LOC100194265 – 40S ribosomal protein S16 in Zea mays

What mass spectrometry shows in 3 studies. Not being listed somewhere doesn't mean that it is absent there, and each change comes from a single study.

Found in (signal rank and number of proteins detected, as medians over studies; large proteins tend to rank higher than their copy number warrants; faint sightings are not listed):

• leaf: #420 of 1500 (1 study)
• root (Zea mays with Herbaspirillum seropedicae): #360 of 1000 (1 study)

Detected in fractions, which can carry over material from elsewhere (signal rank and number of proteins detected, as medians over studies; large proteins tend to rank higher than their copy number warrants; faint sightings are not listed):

• leaf, depleted of abundant proteins: #320 of 2100 (1 study)

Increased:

• PEG osmotic stress vs control in sensitive line — leaves of popcorn maize seedlings of the osmotic-sensitive inbred line 1877-3 — 2.2-fold (n=3)